Title: LY75-CD302 (LY75-CD302 readthrough) in Homo sapiens

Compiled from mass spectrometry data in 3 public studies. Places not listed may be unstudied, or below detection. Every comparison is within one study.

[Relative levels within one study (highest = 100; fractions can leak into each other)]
MDA-MB-468 cells 100, MDA-MB-231 cells 70, HCC2157 cells 69, HCC1937 cells 56, down to SUM185PE cells 42
Kasumi-10 cells 100, MHH-CALL-2 cells 87, KOPN-8 cells 84, P30-OHKUBO cells 72, down to DND-41 cells 5

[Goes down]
early-stage non-small cell lung cancer tumours; squamous cell carcinoma vs adenocarcinoma: 1.7-fold (n=32)
early-stage non-small cell lung cancer tumours; large cell carcinoma vs adenocarcinoma: 1.5-fold (n=22)
early-stage non-small cell lung cancer tumours; large cell neuroendocrine carcinoma vs adenocarcinoma: 1.7-fold (n=10)